# NR3C1 Glucocorticoid receptor, Homo sapiens (entries 1 to 215 of 430)

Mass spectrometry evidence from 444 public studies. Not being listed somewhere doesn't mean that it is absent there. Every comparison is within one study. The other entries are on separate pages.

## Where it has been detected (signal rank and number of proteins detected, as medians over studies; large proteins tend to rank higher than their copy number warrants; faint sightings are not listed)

* A549 cells (Homo sapiens with Simian adenovirus Y25 with Severe acute respiratory syndrome coronavirus 2): no. 740 of 6400 (1 study)
* NCI-H929 cells: no. 1100 of 8500 (1 study)
* A549-hACE2 cells: no. 1100 of 6700 (1 study)
* NALM-6 cells: no. 1200 of 8100 (1 study)
* A549-hACE2 cells (Homo sapiens with Severe acute respiratory syndrome coronavirus 2): no. 1200 of 6700 (1 study)
* cervical squamous cell carcinoma cells: no. 1300 of 6300 (1 study)
* fibroblasts (Homo sapiens with Murine respirovirus): no. 1600 of 7300 (1 study)
* MRC-5 cells (Homo sapiens with Simian adenovirus Y25 with Severe acute respiratory syndrome coronavirus 2): no. 1400 of 5900 (1 study)
* A-498 cells: no. 1400 of 5300 (2 studies, 990 to 1800)
* RERF-LC-KJ cells: no. 1100 of 3300 (1 study)
* head and neck squamous cell carcinoma tumor: no. 2000 of 9200 (1 study)
* NCI-H1568 cells: no. 1800 of 7200 (1 study)
* RS4;11 cells: no. 1600 of 5800 (1 study)
* 1BR3-hTERT cells: no. 1800 of 7400 (1 study)
* 1321N1 cells: no. 2300 of 11000 (1 study)
* RC-K8 cells: no. 2000 of 7800 (1 study)
* T2 cells: no. 1600 of 4700 (1 study)
* HT-1080 cells: no. 2100 of 8200 (3 studies, 1800 to 2300)
* D283 Med cells: no. 2200 of 9600 (1 study)
* JJN-3 cells: no. 2100 of 8400 (1 study)
* foreskin fibroblasts: no. 2000 of 7200 (1 study)
* UM-UC-3 cells: no. 1700 of 5200 (1 study)
* SW1990 cells: no. 2100 of 7000 (1 study)
* cultured breast cell line: no. 2100 of 6900 (1 study)
* A549 cells (Homo sapiens with Severe acute respiratory syndrome coronavirus 2): no. 2000 of 6000 (2 studies, 1300 to 2600)
* fibroblasts: no. 2000 of 6000 (4 studies, 1300 to 4400)
* OCI-Ly1 cells: no. 2300 of 7900 (1 study)
* MIA PaCa-2 cells: no. 2100 of 7000 (3 studies, 1300 to 5700)
* RCC4 cells: no. 2100 of 6300 (1 study)
* A549 cells (Homo sapiens with Influenza B virus): no. 2000 of 5300 (1 study)
* NCI-H292 cells: no. 2100 of 6000 (1 study)
* MRC-5 cells: no. 1900 of 4700 (2 studies, 1800 to 2000)
* CD34+ hematopoietic stem/progenitor cells: no. 2300 of 7000 (1 study)
* HMy2.C1R cells: no. 2500 of 7700 (1 study)
* Panc 10.05 cells: no. 2100 of 5500 (1 study)
* BT-549 cells: no. 2200 of 5900 (4 studies, 1700 to 3100)
* A549 cells: no. 2300 of 6300 (26 studies, middle half 1800 to 2600)
* HFFF-TERT fibroblasts: no. 2400 of 6900 (2 studies, 1600 to 3200)
* monocytes: no. 1800 of 3900 (1 study)
* THP-1 cells (Homo sapiens with Mycobacterium marinum): no. 1600 of 3100 (1 study)
* Tig120 fibroblasts: no. 1800 of 3500 (1 study)
* lung tumor: no. 2300 of 5900 (2 studies, 1900 to 2800)
* KMS-34 cells: no. 2100 of 4700 (1 study)
* A549 cells (Homo sapiens with Human adenovirus C serotype 5): no. 2300 of 5600 (1 study)
* HFFF-TERT fibroblasts (Homo sapiens with Human betaherpesvirus 5): no. 2500 of 7000 (2 studies, 2200 to 2800)
* LM2 cells: no. 2600 of 7100 (1 study)
* dermal fibroblasts: no. 2300 of 5700 (8 studies, middle half 1800 to 2800)
* A549 cells (Homo sapiens with Influenza A virus): no. 2600 of 7100 (4 studies, 2200 to 3300)
* HFFF-TERT fibroblasts (Homo sapiens with Vaccinia virus): no. 2500 of 6900 (2 studies, 1800 to 3300)
* NCI-H1975 cells: no. 2700 of 7900 (1 study)
* memory T cells: no. 2300 of 5500 (1 study)
* TT cells: no. 2800 of 8100 (1 study)
* THP-1 macrophages: no. 2300 of 5500 (7 studies, 910 to 2800)
* THP-1 macrophages (Homo sapiens with Vaccinia virus): no. 2600 of 7200 (1 study)
* mesangial cells: no. 2600 of 6800 (1 study)
* BJ-5ta cells: no. 2500 of 6400 (1 study)
* AsPC-1 cells: no. 2300 of 5300 (2 studies, 2100 to 2600)
* BLM cells: no. 2800 of 7700 (1 study)
* hTERT RPE-1 cells: no. 2800 of 7800 (2 studies, 2200 to 3500)
* SEM cells: no. 2900 of 8100 (1 study)
* SUM159PT cells: no. 2400 of 5600 (5 studies, 2000 to 3400)
* LX-2 cells: no. 2800 of 7300 (2 studies, 2700 to 2800)
* SiHa cells (Homo sapiens with Human papillomavirus type 16): no. 2000 of 3900 (1 study)
* synovial fibroblasts: no. 2500 of 6000 (1 study)
* skin fibroblasts: no. 2100 of 4100 (7 studies, 900 to 6300)
* COR-L24 cells: no. 3000 of 8500 (1 study)
* SNU-387 cells: no. 2600 of 6300 (2 studies)
* GAMG cells: no. 2800 of 7000 (2 studies, 2000 to 3600)
* H441 cells: no. 2900 of 7700 (2 studies, 2700 to 3200)
* ARPE-19 cells: no. 3000 of 8300 (1 study)
* bone marrow plasma cells: no. 2400 of 4900 (2 studies, 2100 to 2600)
* mesenchymal stem cells: no. 2800 of 6900 (2 studies, 2500 to 3200)
* dental pulp stem cells: no. 2300 of 4400 (1 study)
* mature monocyte-derived dendritic cells (Homo sapiens with human herpesvirus 1): no. 2100 of 3800 (1 study)
* HaCaT cells: no. 3200 of 8400 (3 studies, 2800 to 4100)
* MDA-MB-231 cells: no. 2500 of 5300 (24 studies, middle half 2100 to 3100)
* MV4-11 cells: no. 2900 of 7000 (4 studies, 2300 to 3300)
* T24 cells: no. 3100 of 7700 (2 studies, 3000 to 3200)
* LGG275 astrocytoma cells: no. 2500 of 5300 (1 study)
* DU145 cells: no. 2800 of 6200 (2 studies, 2600 to 2900)
* TIG-3 cells: no. 2900 of 6700 (1 study)
* HPAC cells: no. 2800 of 6100 (1 study)
* nasal mucosa: no. 2200 of 4000 (1 study)
* CaOV3 cells: no. 2500 of 5000 (1 study)
* PNT1A cells: no. 2600 of 5300 (1 study)
* Kasumi-1 cells: no. 2500 of 5000 (2 studies, 2000 to 3000)
* pancreatic cancer cells: no. 3000 of 7000 (2 studies, 2900 to 3000)
* giant cell tumor of bone cells: no. 3000 of 7000 (1 study)
* HUVEC-CS cells: no. 2800 of 5900 (1 study)
* U-87 MG cells: no. 3100 of 7400 (3 studies, 1800 to 5000)
* A549-ACE2 cells (Homo sapiens with Severe acute respiratory syndrome-related coronavirus): no. 2800 of 5700 (1 study)
* naive T cells: no. 2700 of 5400 (1 study)
* hCMEC/D3 cells: no. 2100 of 3200 (1 study)
* KGN cells: no. 2500 of 4600 (2 studies, 2300 to 2700)
* bone marrow mesenchymal stromal cells: no. 2600 of 4800 (2 studies, 2500 to 2600)
* HFFF2 cells: no. 3000 of 6700 (1 study)
* HaCaT cells (Homo sapiens with Human alphaherpesvirus 1): no. 2800 of 5800 (1 study)
* SD-1 cells: no. 2800 of 5700 (1 study)
* THP-1 cells: no. 2800 of 5500 (14 studies, middle half 2300 to 3300)
* Flp-In 293 cells: no. 3300 of 7700 (1 study)
* Merkel cell carcinoma xenograft tumor (Homo sapiens with Mus musculus): no. 3900 of 11000 (1 study)
* HFF-1 cells: no. 3200 of 7200 (2 studies, 2600 to 3800)
* MDA-MB-468 cells: no. 3400 of 8200 (2 studies, 3200 to 3600)
* A549-ACE2 cells (Homo sapiens with Severe acute respiratory syndrome coronavirus 2): no. 2900 of 6000 (2 studies, 2800 to 3100)
* cartilage chondrocytes: no. 2100 of 3100 (1 study)
* Caki-1 cells: no. 2200 of 3400 (1 study)
* urothelial tumoroids: no. 2300 of 3800 (1 study)
* HCCLM3 cells: no. 2900 of 5800 (1 study)
* MM.1S cells: no. 3200 of 6800 (5 studies, 2600 to 3700)
* A549-ACE2 cells: no. 3000 of 6000 (2 studies, 2600 to 3300)
* SK-MEL-147 cells: no. 3400 of 8000 (1 study)
* tonsil: no. 2700 of 5000 (1 study)
* SUP-T1 cells: no. 2100 of 3100 (1 study)
* bladder cancer cell lines: no. 2700 of 4900 (1 study)
* AC16 cells: no. 3100 of 6500 (2 studies, 3100 to 3200)
* iPSC-derived microglia: no. 3200 of 6700 (2 studies, 2500 to 3900)
* SK-OV-3 cells: no. 2700 of 4900 (1 study)
* SKOV3-IP1 cells: no. 3100 of 6300 (1 study)
* cancer-associated fibroblasts: no. 3200 of 6700 (2 studies, 2800 to 3700)
* ML-2 cells: no. 3000 of 5800 (1 study)
* peripheral blood mononuclear cells: no. 3100 of 6100 (4 studies, 2700 to 3500)
* EA.hy926 cells: no. 3500 of 7900 (2 studies, 3400 to 3700)
* HBEC3-KT cells: no. 2700 of 4600 (1 study)
* skin: no. 2900 of 5200 (3 studies, 2600 to 3400)
* SCC13 cells: no. 2700 of 4400 (1 study)
* CCRF-CEM cells: no. 2500 of 3600 (1 study)
* MCF10A cells: no. 3500 of 7200 (5 studies, 1500 to 5300)
* AML cells: no. 3100 of 5800 (4 studies, 2200 to 3900)
* Ramos cells: no. 3400 of 6700 (2 studies, 2700 to 4000)
* articular chondrocytes: no. 3500 of 7200 (1 study)
* C-28/I2 cells: no. 2600 of 3800 (1 study)
* OPM-2 cells: no. 3700 of 8100 (1 study)
* LM3 cells: no. 3000 of 5300 (1 study)
* synovial membrane: no. 3500 of 7000 (1 study)
* HEK293A cells: no. 2700 of 4400 (1 study)
* U2OS cells: no. 3600 of 7500 (6 studies, 2100 to 4600)
* OCI-AML3 cells: no. 3200 of 6000 (1 study)
* SK-MEL-28 cells: no. 4300 of 11000 (1 study)
* NB4 cells: no. 2900 of 4900 (2 studies, 2300 to 3500)
* lymphoma cell lines: no. 4000 of 9100 (1 study)
* microglia: no. 3600 of 7200 (1 study)
* AC16 cells (Homo sapiens with Severe acute respiratory syndrome coronavirus 2): no. 2800 of 4400 (1 study)
* glioblastoma cells: no. 3900 of 8700 (2 studies, 2900 to 5000)
* THP-1 cells (Homo sapiens with Semliki Forest virus): no. 3000 of 4900 (1 study)
* cultured adipocytes: no. 3300 of 6000 (1 study)
* HFFF2 cells (Homo sapiens with Human betaherpesvirus 5): no. 3500 of 6800 (1 study)
* lung: no. 4000 of 8800 (3 studies, 3100 to 4800)
* MDA-MB-231-LM2 cells: no. 3200 of 5600 (1 study)
* 22Rv1 cells: no. 3400 of 6200 (2 studies, 3100 to 3700)
* WM239A cells: no. 3600 of 7200 (1 study)
* PANC-1 cells: no. 3600 of 7200 (4 studies, 2700 to 4600)
* cardiac organoids: no. 3500 of 6600 (1 study)
* DAOY cells: no. 3300 of 5900 (2 studies, 3300 to 3400)
* pleura: no. 3200 of 5500 (1 study)
* OECM-1 cells: no. 3500 of 6700 (1 study)
* Flp-In T-REx 293 cells: no. 3900 of 8300 (1 study)
* mobilized peripheral blood CD34+ cells: no. 3900 of 8300 (1 study)
* right atrium: no. 3100 of 5200 (1 study)
* blood neutrophils: no. 2700 of 4000 (1 study)
* KBM-7 cells: no. 3800 of 7500 (1 study)
* RPE-1 cells: no. 2900 of 4600 (1 study)
* peripheral blood leukemia cells: no. 3300 of 5800 (1 study)
* HEK293 cells: no. 3700 of 7200 (18 studies, middle half 3400 to 4700)
* SIG-M5 cells: no. 3300 of 5800 (1 study)
* leukemic stem/progenitor cells: no. 3900 of 7800 (1 study)
* monocyte-derived macrophages: no. 3300 of 5800 (4 studies, 3300 to 3500)
* neutrophils: no. 3100 of 5000 (1 study)
* K562 cells: no. 3800 of 7500 (9 studies, middle half 2700 to 5200)
* HFF-1 cells (Homo sapiens with Human betaherpesvirus 5): no. 3100 of 5100 (1 study)
* A375 cells: no. 4000 of 8000 (5 studies, 3600 to 4800)
* ME-1 cells: no. 3400 of 5800 (1 study)
* kidney tubular epithelial cells: no. 4300 of 9200 (1 study)
* Huh7 cells (Homo sapiens with MERS coronavirus): no. 3700 of 6900 (1 study)
* lentoid bodies: no. 4200 of 8700 (1 study)
* U1 cells (Homo sapiens with Human immunodeficiency virus 1): no. 3600 of 6400 (1 study)
* A431 cells: no. 4000 of 7900 (1 study)
* Calu-3 cells (Homo sapiens with Severe acute respiratory syndrome coronavirus 2): no. 3900 of 7400 (3 studies, 2600 to 4300)
* mammary xenograft tumor (Homo sapiens with Mus musculus): no. 4100 of 8100 (1 study)
* pancreatic islets: no. 3300 of 5200 (2 studies, 2500 to 4200)
* ES-2 cells: no. 3200 of 4800 (1 study)
* OCI-AML2 cells: no. 3600 of 6100 (1 study)
* liver: no. 3900 of 7000 (3 studies, 3400 to 3900)
* SNU-423 cells: no. 3700 of 6600 (1 study)
* Huh7 cells: no. 3900 of 7100 (6 studies, 2800 to 5200)
* T cells: no. 3400 of 5300 (2 studies, 3200 to 3500)
* PLB-985 cells: no. 3600 of 5900 (1 study)
* H4 cells: no. 3300 of 5100 (1 study)
* melanoma: no. 4000 of 7400 (2 studies, 3200 to 4900)
* HL-60 cells: no. 3300 of 4800 (2 studies, 2600 to 3900)
* N/TERT-1 keratinocytes: no. 3900 of 6900 (1 study)
* PL-21 cells: no. 3600 of 5700 (1 study)
* fibroblasts (Homo sapiens with human cytomegalovirus): no. 3800 of 6600 (1 study)
* skin tumor: no. 3800 of 6500 (1 study)
* HepG2 cells: no. 4200 of 7700 (11 studies, middle half 3600 to 4600)
* Ewing sarcoma cells: no. 4000 of 7300 (1 study)
* Mono-Mac-6 cells: no. 3700 of 6000 (1 study)
* OVCAR-8 cells: no. 3800 of 6300 (2 studies, 3400 to 4200)
* PSN1 cells: no. 4500 of 8900 (1 study)
* U251 cells: no. 3900 of 6600 (2 studies, 3500 to 4300)
* HPNE cells: no. 3400 of 4900 (1 study)
* MFM223 and MDA-MB-231 cells: no. 4000 of 6900 (1 study)
* HMC3 cells: no. 4300 of 8100 (2 studies, 3800 to 4900)
* iPSC-derived macrophages: no. 4100 of 7200 (2 studies, 2700 to 5400)
* MCF-7 cells: no. 4300 of 7800 (7 studies, 2700 to 5400)
* cultured cancer cells: no. 4400 of 8300 (1 study)
* OVSAHO cells: no. 3400 of 5000 (1 study)
* granulosa cells: no. 3700 of 5700 (1 study)
* Calu-3 cells: no. 4200 of 7400 (2 studies, 3900 to 4500)
* GSC456 glioblastoma stem cells: no. 4100 of 7000 (1 study)
* LP-1 cells: no. 4400 of 8100 (1 study)
* VL-17A cells: no. 3800 of 6100 (1 study)
* U937 cells: no. 4000 of 6800 (2 studies, 3800 to 4300)
* osteosarcoma cells: no. 4100 of 7100 (1 study)
* embryonic stem cells: no. 4400 of 8000 (2 studies, 4100 to 4700)
* Jurkat cells: no. 4300 of 7700 (5 studies, 3500 to 5700)